3,4,5-Trimethoxyphenol

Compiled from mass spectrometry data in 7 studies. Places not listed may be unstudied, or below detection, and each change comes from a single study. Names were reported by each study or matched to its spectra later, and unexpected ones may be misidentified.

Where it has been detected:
  plant tissue (Arundina graminifolia) — 1 study
  several tissues (Callistemon rigidus) — 1 study
  plant tissue (Cheniella glauca) — 1 study
  plant tissue (Cinnamomum camphora) — 1 study
  plant tissue (Euonymus alatus) — 1 study
  plant extract (Euphorbiaceae) — 1 study
  plant tissue (Ginkgo biloba) — 1 study
  feces (Homo sapiens) — 1 study
  plant tissue (Ilex latifolia) — 1 study
  plant tissue (Indigofera bungeana) — 1 study
  multiple tissues (Liriodendron chinense) — 1 study
  plant tissue (Manihot esculenta) — 1 study
  several tissues (Melia azedarach) — 1 study
  plant tissue (Phyllostachys edulis) — 1 study
  plant tissue (Rhynchosia volubilis) — 1 study
  plant tissue (Robinia pseudoacacia) — 1 study
  plant tissue (Schisandra chinensis) — 1 study
  mixed tissues (Syzygium hancei) — 1 study
  plant tissue (Tamarindus indica) — 1 study
  plant tissue (Vernicia fordii) — 1 study
  wood (microbial community) — 1 study
  bike and helmet surfaces (microbial community) — 1 study
  environmental samples (microbial community) — 1 study
  feces (microbial community with Nasua nasua) — 1 study